Title: Protein changes after 72 h of FGF7 in human T47D breast cancer cells

T47D cells, a hormone-receptor-positive breast cancer line, were exposed to FGF7 for 72 hours or left untreated. Whole-cell proteins were then measured by label-free mass spectrometry. FGF7 is a ligand selective for the IIIb form of FGFR2.

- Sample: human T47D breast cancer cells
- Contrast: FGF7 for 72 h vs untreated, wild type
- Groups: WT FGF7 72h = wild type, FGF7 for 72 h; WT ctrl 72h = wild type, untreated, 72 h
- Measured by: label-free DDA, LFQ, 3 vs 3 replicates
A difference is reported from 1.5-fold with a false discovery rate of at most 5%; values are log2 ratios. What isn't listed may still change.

Of 2136 proteins tested, 4 were higher and 10 lower in “WT FGF7 72h” than in “WT ctrl 72h”.

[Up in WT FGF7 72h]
symbol	description	log2 fold change
CAPZA2	F-actin-capping protein subunit alpha-2	+1.9
CA8	Carbonic anhydrase-related protein	+0.9
H2BC21/H2BC11	Histone H2B type 2-E	+0.8
RMDN3	Regulator of microtubule dynamics protein 3	+0.8

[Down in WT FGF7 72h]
gene name	protein name	log2 fold change
CRIP1	Cysteine-rich protein 1	-2.1
PDZK1/PDZK1P1	Na(+)/H(+) exchange regulatory cofactor NHE-RF3	-0.9
CLU	Clusterin	-0.9
PDLIM1	PDZ and LIM domain protein 1	-0.8
PTP4A2/PTP4A1	Protein tyrosine phosphatase type IVA 2	-0.8
STOM	Stomatin	-0.7
PCBP2	Poly(rC)-binding protein 2	-0.7
EHD1	EH domain-containing protein 1	-0.6
LASP1	LIM and SH3 domain protein 1	-0.6
PPL	Periplakin	-0.6

CRIP1 falls most, along with several actin-associated LIM-domain proteins (PDLIM1, LASP1). PDZK1, a known estrogen-induced gene in breast cancer cells, is lower. The actin-capping subunit CAPZA2 rises most.